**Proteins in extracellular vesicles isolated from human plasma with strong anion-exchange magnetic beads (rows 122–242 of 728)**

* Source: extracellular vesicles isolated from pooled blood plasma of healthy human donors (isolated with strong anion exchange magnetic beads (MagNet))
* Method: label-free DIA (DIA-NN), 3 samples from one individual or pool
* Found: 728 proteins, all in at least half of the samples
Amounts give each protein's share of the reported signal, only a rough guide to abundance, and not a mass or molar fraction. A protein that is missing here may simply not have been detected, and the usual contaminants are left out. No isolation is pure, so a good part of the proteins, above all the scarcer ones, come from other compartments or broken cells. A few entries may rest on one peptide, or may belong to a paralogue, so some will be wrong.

Gene name,Protein id,Protein,Amount (%),Usual location
IGHV3-30/IGHV3-23/IGHV3-30-5,P01768,Immunoglobulin heavy variable 3-30,0.055,secreted and cell membrane
C1R,P00736,Complement C1r subcomponent,0.053,secreted and cell surface
HRG,P04196,Histidine-rich glycoprotein,0.053,secreted
VWF,P04275,von Willebrand factor,0.052,secreted and extracellular space
IGKV2D-24/IGKV2-24,A0A075B6R9,Probable non-functional immunoglobulin kappa variable 2D-24,0.052,secreted and cell membrane
ITIH1,P19827,Inter-alpha-trypsin inhibitor heavy chain H1,0.052,secreted
CR2,P20023,Complement receptor type 2,0.052,cell membrane
IGHV3OR15-7,A0A075B7D8,Immunoglobulin heavy variable 3/OR15-7 (pseudogene),0.051,
CLSTN1,O94985,Calsyntenin-1,0.051,postsynaptic cell membrane and endoplasmic reticulum
IGLV1-47,P01700,Immunoglobulin lambda variable 1-47,0.051,secreted and cell membrane
KIT,P10721,Mast/stem cell growth factor receptor Kit,0.05,cell membrane and cytoplasm
MED23,Q9ULK4,Mediator of RNA polymerase II transcription subunit 23,0.048,nucleus
IGLV1-40,P01703,Immunoglobulin lambda variable 1-40,0.048,secreted and cell membrane
IGLV8-61,A0A075B6I0,Immunoglobulin lambda variable 8-61,0.047,secreted and cell membrane
IGHV3-9/IGHV3-43D,P01782,Immunoglobulin heavy variable 3-9,0.047,secreted and cell membrane
F2,P00734,Prothrombin,0.046,secreted and extracellular space
IGHV3-49/IGHV3-73,A0A0A0MS15,Immunoglobulin heavy variable 3-49,0.046,secreted and cell membrane
PVR,P15151,Poliovirus receptor,0.045,cell membrane and secreted
ACTA2/ACTG1/ACTB/…,P62736,"Actin, aortic smooth muscle",0.044,cytoplasm and cytoskeleton
SERPINF2,P08697,Alpha-2-antiplasmin,0.044,secreted
CCT3,P49368,T-complex protein 1 subunit gamma,0.043,cytoplasm
APOL1,O14791,Apolipoprotein L1,0.043,secreted
USP49,Q70CQ1,Ubiquitin carboxyl-terminal hydrolase 49,0.043,nucleus and cytoplasm
IGLV3-19,P01714,Immunoglobulin lambda variable 3-19,0.043,secreted and cell membrane
IGHV3-15,A0A0B4J1V0,Immunoglobulin heavy variable 3-15,0.042,secreted and cell membrane
CD163,Q86VB7,Scavenger receptor cysteine-rich type 1 protein M130,0.042,secreted and cell membrane
CALD1,Q05682,Caldesmon,0.042,cytoplasm and cytoskeleton
C5,P01031,Complement C5,0.041,secreted and target cell membrane
ALCAM,Q13740,CD166 antigen,0.04,cell membrane and cell projection
C9,P02748,Complement component C9,0.04,secreted and target cell membrane
SPARCL1,Q14515,SPARC-like protein 1,0.04,secreted and extracellular space
MERTK,Q12866,Tyrosine-protein kinase Mer,0.04,cell membrane
PTPRF,P10586,Receptor-type tyrosine-protein phosphatase F,0.039,membrane
FCGBP,Q9Y6R7,IgGFc-binding protein,0.038,secreted
SERPIND1,P05546,Heparin cofactor 2,0.038,
ACTG1/ACTB,P63261,"Actin, cytoplasmic 2",0.037,cytoplasm and cytoskeleton
UBB/UBC/RPS27A/…,P0CG47,Polyubiquitin-B,0.037,cytoplasm and nucleus
APOA4,P06727,Apolipoprotein A-IV,0.037,secreted
ART3,Q13508,Ecto-ADP-ribosyltransferase 3,0.037,cell membrane
IGKV1D-39/IGKV1-39/IGKV1-12/…,P04432,Immunoglobulin kappa variable 1D-39,0.036,secreted and cell membrane
RBP4,P02753,Retinol-binding protein 4,0.036,secreted
ANXA5,P08758,Annexin A5,0.036,
IGHV3OR16-12,A0A075B7B8,Immunoglobulin heavy variable 3/OR16-12 (non-functional),0.035,
MCAM,P43121,Cell surface glycoprotein MUC18,0.035,membrane
SUMO4/SUMO2/SUMO3,Q6EEV6,Small ubiquitin-related modifier 4,0.035,
LRG1,P02750,Leucine-rich alpha-2-glycoprotein,0.035,secreted
ERAP2,Q6P179,Endoplasmic reticulum aminopeptidase 2,0.035,endoplasmic reticulum
ACTBL2,Q562R1,Beta-actin-like protein 2,0.035,cytoplasm and cytoskeleton
PPIA,P62937,Peptidyl-prolyl cis-trans isomerase A,0.034,cytoplasm and secreted
IGLV3-9,A0A075B6K5,Immunoglobulin lambda variable 3-9,0.034,secreted and cell membrane
IGHV4-28,A0A0C4DH34,Immunoglobulin heavy variable 4-28,0.033,secreted and cell membrane
DPP4,P27487,Dipeptidyl peptidase 4,0.033,secreted and cell membrane
APCS,P02743,Serum amyloid P-component,0.032,secreted
IGFBP7,Q16270,Insulin-like growth factor-binding protein 7,0.031,secreted
ARHGDIB,P52566,Rho GDP-dissociation inhibitor 2,0.03,cytoplasm and cytosol
NRP2,O60462,Neuropilin-2,0.03,membrane and secreted
CD109,Q6YHK3,CD109 antigen,0.029,cell membrane
ERAP1,Q9NZ08,Endoplasmic reticulum aminopeptidase 1,0.028,endoplasmic reticulum
C7,P10643,Complement component C7,0.028,secreted and target cell membrane
NECTIN1,Q15223,Nectin-1,0.027,cell membrane and cell junction
SERPINA11,Q86U17,Serpin A11,0.027,secreted
IGKV1-9/IGKV1-8,A0A0C4DH69,Immunoglobulin kappa variable 1-9,0.026,secreted and cell membrane
DSG2,Q14126,Desmoglein-2,0.026,cell membrane and cell junction
SERPINA6,P08185,Corticosteroid-binding globulin,0.025,secreted
C8A,P07357,Complement component C8 alpha chain,0.025,secreted and target cell membrane
IL6ST,P40189,Interleukin-6 receptor subunit beta,0.024,cell membrane and secreted
ALDOC,P09972,Fructose-bisphosphate aldolase C,0.024,
IGHV2-26,A0A0B4J1V2,Immunoglobulin heavy variable 2-26,0.024,secreted and cell membrane
CTSH,P09668,Pro-cathepsin H,0.024,lysosome
HYI,Q5T013,Putative hydroxypyruvate isomerase,0.024,
IGHV3-35,A0A0C4DH35,Probable non-functional immunoglobulin heavy variable 3-35,0.023,secreted and cell membrane
CDH13,P55290,Cadherin-13,0.023,cell membrane and cytoplasm
PON3,Q15166,Serum paraoxonase/lactonase 3,0.023,secreted and extracellular space
NCAM2,O15394,Neural cell adhesion molecule 2,0.023,cell membrane
POTEE/POTEF/POTEI/…,Q6S8J3,POTE ankyrin domain family member E,0.023,
FCN3,O75636,Ficolin-3,0.023,secreted
FAH,P16930,Fumarylacetoacetase,0.023,
GOT1,P17174,"Aspartate aminotransferase, cytoplasmic",0.022,cytoplasm
IGKV3D-15,A0A087WSY6,Immunoglobulin kappa variable 3D-15,0.022,secreted and cell membrane
CPAMD8,Q8IZJ3,C3 and PZP-like alpha-2-macroglobulin domain-containing protein 8,0.022,secreted and cell membrane
SEMA4B,Q9NPR2,Semaphorin-4B,0.022,membrane
HBD,P02042,Hemoglobin subunit delta,0.022,
APOC1,P02654,Apolipoprotein C-I,0.022,secreted
NEK2,P51955,Serine/threonine-protein kinase Nek2,0.022,nucleus and nucleolus
ST3GAL6,Q9Y274,"Type 2 lactosamine alpha-2,3-sialyltransferase",0.022,Golgi
FAM20C,Q8IXL6,Extracellular serine/threonine protein kinase FAM20C,0.022,Golgi and secreted
IGLV3-16/IGLV3-10,A0A075B6K0,Immunoglobulin lambda variable 3-16,0.021,secreted and cell membrane
CNTN3,Q9P232,Contactin-3,0.021,cell membrane
IGKV1D-33/IGKV1-33,P01593,Immunoglobulin kappa variable 1D-33,0.021,secreted and cell membrane
PLXNB2,O15031,Plexin-B2,0.021,cell membrane
IGLV4-69,A0A075B6H9,Immunoglobulin lambda variable 4-69,0.021,secreted and cell membrane
IGKV1-17,P01599,Immunoglobulin kappa variable 1-17,0.021,secreted and cell membrane
AOC3,Q16853,Amine oxidase [copper-containing] 3,0.021,cell membrane
TBXAS1,P24557,Thromboxane-A synthase,0.021,endoplasmic reticulum
IGLV2-18,A0A075B6J9,Immunoglobulin lambda variable 2-18,0.02,secreted and cell membrane
FGFR1,P11362,Fibroblast growth factor receptor 1,0.02,cell membrane and nucleus
TALDO1,P37837,Transaldolase,0.019,nucleus and cytoplasm
IGHV3-38,A0A0C4DH36,Probable non-functional immunoglobulin heavy variable 3-38,0.019,secreted and cell membrane
SAA1,P0DJI8,Serum amyloid A-1 protein,0.019,secreted
B3GNT2,Q9NY97,"N-acetyllactosaminide beta-1,3-N-acetylglucosaminyltransferase 2",0.019,Golgi
IGKV2-30,P06310,Immunoglobulin kappa variable 2-30,0.019,secreted and cell membrane
ARHGDIA,P52565,Rho GDP-dissociation inhibitor 1,0.019,cytoplasm
ARF5/ARF4,P84085,ADP-ribosylation factor 5,0.019,Golgi and cytoplasm
IGHV1-45,A0A0A0MS14,Immunoglobulin heavy variable 1-45,0.019,secreted and cell membrane
APP,P05067,Amyloid-beta precursor protein,0.018,cell membrane and membrane
KLKB1,P03952,Plasma kallikrein,0.018,secreted
IGHV4-30-2,A0A087WSY4,Immunoglobulin heavy variable 4-30-2,0.018,secreted and cell membrane
MINPP1,Q9UNW1,Multiple inositol polyphosphate phosphatase 1,0.018,endoplasmic reticulum and secreted
ADGRF5,Q8IZF2,Adhesion G protein-coupled receptor F5,0.018,cell membrane
PDGFRB,P09619,Platelet-derived growth factor receptor beta,0.018,cell membrane and cytoplasmic vesicle
IGHV4-4,A0A075B6R2,Immunoglobulin heavy variable 4-4,0.017,secreted and cell membrane
PGLYRP2,Q96PD5,N-acetylmuramoyl-L-alanine amidase,0.017,secreted and membrane
IGKV1-16,P04430,Immunoglobulin kappa variable 1-16,0.017,secreted and cell membrane
ADA2,Q9NZK5,Adenosine deaminase 2,0.017,secreted
ENPEP,Q07075,Glutamyl aminopeptidase,0.017,cell membrane
HEG1,Q9ULI3,Protein HEG homolog 1,0.017,cell membrane and cell junction
GSS,P48637,Glutathione synthetase,0.016,
PLXNB1,O43157,Plexin-B1,0.016,cell membrane and secreted
C1S,P09871,Complement C1s subcomponent,0.016,secreted and cell surface
SIGLEC16,A6NMB1,Sialic acid-binding Ig-like lectin 16,0.016,membrane
PAPLN,O95428,Papilin,0.016,secreted